== Rattus norvegicus Semaphorin-4F (Sema4f) ==

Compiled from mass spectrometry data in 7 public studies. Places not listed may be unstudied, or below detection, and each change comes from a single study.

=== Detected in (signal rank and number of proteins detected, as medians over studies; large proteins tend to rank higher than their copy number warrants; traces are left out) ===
• frontal cortex  rank 2800 of 4800 (1 study)
• INS-1E cells  rank 4500 of 10000 (1 study)
• spinal cord  rank 4100 of 6000 (2 studies, 3300 to 4900)
• hippocampus  rank 5600 of 8500 (2 studies, 5100 to 6100)

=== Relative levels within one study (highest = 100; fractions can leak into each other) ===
• fractions of INS-1E cells: membranes 100, nucleus 82, whole 50

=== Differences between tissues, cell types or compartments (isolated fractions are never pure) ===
• Rattus norvegicus brain; synaptic vesicle fraction vs synaptosome fraction: 5.1x higher (n=3)
• Rattus norvegicus INS-1E cells; membrane fraction vs total lysate: 1.6x higher (n=3)
• Rattus norvegicus INS-1E cells; nucleus vs total lysate: 1.6x higher (n=3)